## Aminopeptidase (ERAP1) in Chlorocebus sabaeus [A0A0D9RPA4]

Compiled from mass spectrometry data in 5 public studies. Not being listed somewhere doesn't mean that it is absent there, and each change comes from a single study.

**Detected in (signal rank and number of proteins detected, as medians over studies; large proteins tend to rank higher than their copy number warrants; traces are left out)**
• Vero E6 cells (Chlorocebus sabaeus with Severe acute respiratory syndrome coronavirus 2); no. 1400 of 4400 (3 studies, 940 to 2300)
• Vero E6 cells; no. 2500 of 5100 (2 studies, 2300 to 2700)
• COS-7 cells; no. 3700 of 7900 (1 study)